Spinal cord fatty acid composition in female mice fed a high-fat versus a low-fat diet

Adult female C57BL/6J mice were fed either a purified high-fat diet or a matched low-fat diet for 7 weeks. Spinal cord tissue was then analysed with a targeted LC-MS/MS fatty acid panel, which reports each fatty acid as a percentage of the measured total. The work is part of a project on whether dietary fat can support myelin repair after spinal cord injury. The description does not state whether these particular mice were injured.

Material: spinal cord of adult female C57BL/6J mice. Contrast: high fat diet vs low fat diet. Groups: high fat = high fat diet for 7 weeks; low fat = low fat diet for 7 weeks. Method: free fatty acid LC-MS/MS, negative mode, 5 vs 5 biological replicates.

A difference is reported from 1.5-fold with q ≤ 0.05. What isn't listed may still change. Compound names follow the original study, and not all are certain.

Of 9 compounds tested, 2 were higher and none lower in “high fat” than in “low fat”.

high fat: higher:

| Compound | Fold | Consistent replicates |
| --- | --- | --- |
| Linoleic acid | 2.3x | 5/5 |
| Palmitoleic acid | 1.7x | 5/5 |

Linoleic acid is an essential omega-6 fatty acid that mammals cannot make, so a higher share in the tissue most likely reflects greater dietary supply. Because values are percentages of the panel, a rise in one fatty acid is necessarily offset by falls in others.